**Prosaposin (Psap) in Rattus norvegicus**

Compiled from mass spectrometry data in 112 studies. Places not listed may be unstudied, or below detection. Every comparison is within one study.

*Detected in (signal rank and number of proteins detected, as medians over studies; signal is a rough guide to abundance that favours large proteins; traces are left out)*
  NR8383 macrophages — #12 of 1300 (1 study)
  NR8383 cells — #35 of 3700 (2 studies, 17 to 53)
  bone marrow mesenchymal stromal cells — #54 of 7300 (1 study)
  atrial cardiomyocytes — #57 of 4400 (1 study)
  neurointermediate lobe of pituitary — #80 of 7400 (2 studies, 79 to 82)
  spleen — #100 of 2600 (1 study)
  lateral septum — #120 of 3800 (1 study)
  ependymal cells — #85 of 1100 (1 study)
  thymus — #160 of 3800 (1 study)
  prostate — #170 of 3900 (1 study)
  primitive heart tube — #260 of 7100 (1 study)
  colon — #160 of 1800 (1 study)
  neocortex — #210 of 3300 (1 study)
  spinal dorsal horn — #160 of 1700 (1 study)
  astrocytes — #190 of 2200 (2 studies, 130 to 240)
  C6 cells — #130 of 1100 (2 studies, 93 to 170)
  Sertoli cells — #310 of 4400 (1 study)
  cerebral cortex — #300 of 3900 (1 study)
  intestinal fluid — #100 of 480 (1 study)
  medial prefrontal cortex — #340 of 4500 (1 study)
  spinal cord — #400 of 5500 (4 studies, 94 to 970)
  bronchoalveolar lavage fluid — #180 of 1100 (1 study)
  PC12 cells — #340 of 3700 (2 studies, 63 to 610)
  right atrium — #440 of 5700 (1 study)
  left atrium — #450 of 5600 (1 study)
  cerebrospinal fluid — #170 of 730 (2 studies, 120 to 220)
  left ventricle — #480 of 5400 (1 study)
  right ventricle — #410 of 3200 (2 studies, 380 to 430)
  hippocampus — #490 of 4200 (10 studies, middle half 220 to 910)
  urine — #340 of 1900 (1 study)
  INS-1E cells — #640 of 6300 (2 studies, 170 to 1100)
  cardiac fibroblasts — #450 of 2800 (1 study)
  retina — #250 of 690 (1 study)
  testis — #530 of 3000 (4 studies, 400 to 1000)
  R28 cells — #620 of 4200 (1 study)
  heart ventricle — #490 of 2100 (1 study)
  heart left ventricle — #620 of 3300 (4 studies, 390 to 1400)
  cardiomyocytes — #670 of 3500 (4 studies, 260 to 2100)
  saliva — #220 of 360 (1 study)
  INS-1 832/13 cells — #690 of 3200 (1 study)
  lung — #880 of 5100 (3 studies, 390 to 1300)
  frontal cortex — #960 of 5800 (2 studies, 860 to 1100)
  ovary — #620 of 2400 (1 study)
  primary hepatocytes — #590 of 2200 (1 study)
  brain — #750 of 3300 (8 studies, middle half 510 to 900)
  liver — #810 of 3300 (12 studies, middle half 730 to 1100)
  skeletal muscle — #840 of 3400 (1 study)
  heart primordium — #1200 of 7200 (1 study)
  heart — #970 of 4100 (10 studies, middle half 690 to 1000)
  spermatocytes — #1000 of 4300 (1 study)
  oligodendrocyte precursor cells — #900 of 3400 (1 study)
  visual cortex — #700 of 1900 (1 study)
  kidney — #1000 of 4000 (6 studies, 140 to 1700)
  spermatids — #1100 of 4200 (1 study)
  nucleus accumbens — #1300 of 5900 (2 studies, 180 to 2400)
  glomerulus — #1300 of 6200 (1 study)
  kidney tubules — #1400 of 5900 (1 study)
  trigeminal ganglion — #1300 of 4800 (1 study)
  cortical neurons — #1100 of 3300 (2 studies, 430 to 1800)
  cerebellum molecular layer — #1500 of 5100 (1 study)
  cerebellar white matter — #1500 of 4900 (1 study)
  INS-1 cells — #1700 of 5000 (1 study)
  medial amygdala — #1600 of 4500 (1 study)
  cultured neuronal cells — #2200 of 6300 (1 study)
  cardiomyocyte-neuron co-culture — #1400 of 2500 (1 study)
  submandibular gland — #2000 of 4700 (1 study)

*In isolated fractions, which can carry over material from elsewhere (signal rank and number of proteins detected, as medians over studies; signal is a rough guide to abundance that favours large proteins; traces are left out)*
  NR8383 macrophages, culture medium — #3 of 540 (1 study)
  NR8383 cells, culture medium — #4 of 450 (1 study)
  C6 cells, culture medium — #56 of 630 (1 study)
  spleen, extracellular matrix extract — #62 of 480 (1 study)
  striatum, membranes — #200 of 2400 (1 study)
  urine, extracellular vesicles — #93 of 410 (1 study)
  PC12 cells, culture medium — #180 of 1200 (1 study)
  INS-1E cells, membranes — #580 of 9300 (1 study)
  liver, microsomes — #490 of 5400 (1 study)
  cultured neuronal cells, culture medium — #360 of 2900 (1 study)
  prefrontal cortex, synaptosomes — #320 of 1800 (1 study)
  cardiomyocytes, membranes and myofilaments — #300 of 1500 (1 study)
  prefrontal cortex, non-synaptic mitochondria — #270 of 960 (1 study)
  outer renal cortex, depleted of abundant proteins — #340 of 1500 (1 study)
  juxtamedullary renal cortex, depleted of abundant proteins — #370 of 1500 (1 study)
  frontal cortex, synaptosomes — #810 of 6700 (1 study)
  L6 myoblasts, membranes — #780 of 6200 (1 study)
  INS-1E cells, nucleus — #2400 of 9300 (1 study)

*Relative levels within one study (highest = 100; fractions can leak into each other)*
  spleen 100, testis 26, liver 22, brain 13, down to skeletal muscle 7
  skeletal muscle 100, testis 82, lung 54, kidney 46
  microvascular fragment spheroids 100, angiotumoroids 51, tumor cell spheroids 32
  fractions of INS-1E cells: membranes 100, whole 44, nucleus 14, cytoplasm 12

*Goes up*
  angiotumoroid (tumor cells plus microvascular fragments) vs tumor cell spheroid [angiotumoroids of primary rat breast tumor cells co-cultured with adipose-derived microvascular fragments in low-attachment culture vs spheroids of primary rat breast tumor cells grown in low-attachment culture]: 1.6x (n=4)
  hypoxia-ischemia with placebo vs sham surgery [right brain hemisphere of postnatal day 7 Wistar rat pups]: 1.5x (n=12)
  MCAO with 7 days reperfusion vs sham [right cerebral cortex of adult rats]: 3.1x (n=4)
  MCAO with 14 days reperfusion vs sham [right cerebral cortex of adult rats]: 2.4x (n=4)
  TNBS-induced ulcerative colitis vs untreated control [colon tissue of rats]: 2.1x (n=3)
  NHE6 knockout vs wild type [hippocampus of young (1.5-month-old) male rats]: 1.3x (n=7)
  NHE6 knockout vs wild type [hippocampus of 8.5-month-old male rats]: 1.5x (n=7)
  3 h after oleic acid vs before treatment [lung tissue of rats]: 1.5x (n=3)
  24 h after oleic acid vs before treatment [lung tissue of rats]: 1.6x (n=3)
  iE-DAP (24 h) vs untreated [rat alveolar macrophage NR8383 cells]: 1.7x (n=4)
  3D spheroid culture vs 2D monolayer culture [primary cells from DMBA-induced mammary tumours of female Wistar rats, expanded in culture]: 1.8x (n=5)

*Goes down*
  angiotumoroid (tumor cells plus microvascular fragments) vs microvascular fragment spheroid [angiotumoroids of primary rat breast tumor cells co-cultured with adipose-derived microvascular fragments in low-attachment culture vs spheroids of rat adipose-derived microvascular fragments grown in low-attachment culture]: 1.9x (n=4)

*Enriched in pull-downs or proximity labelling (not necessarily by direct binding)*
  UV crosslinking vs no UV, after pacSph labelling [streptavidin pull-downs of pacSph-labelled sphingolipid-protein complexes from Sgpl1-knockout rat Ins1E cells]: 25x (n=4, technical repeats)

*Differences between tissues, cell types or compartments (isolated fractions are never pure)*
  cardiac fibroblasts vs cardiomyocytes [Rattus norvegicus]: 2x lower (n=3)
  defect callus with scaffold vs contralateral bone, diabetic rats, 21 days [femoral bone tissue of rats]: 1.5x higher (n=4)
  cytoplasm vs total lysate [Rattus norvegicus INS-1E cells]: 4.2x lower (n=3)
  nucleus vs total lysate [Rattus norvegicus INS-1E cells]: 2.6x lower (n=3)
  leg muscle vs kidney [Rattus norvegicus]: 2.4x higher (n=4)
  testis vs liver, both fresh frozen [Rattus norvegicus]: 2x higher (n=4)
  testis vs kidney [Rattus norvegicus]: 1.8x higher (n=4)